**HexCer 18:0;O3/24:0;(2OH)**

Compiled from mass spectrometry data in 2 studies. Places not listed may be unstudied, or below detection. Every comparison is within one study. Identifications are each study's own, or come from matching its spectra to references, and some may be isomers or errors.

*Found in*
* jejunum lumen (Homo sapiens) [1 study]
* intestinal lumen (Homo sapiens) [1 study]
* stool (Homo sapiens) [1 study]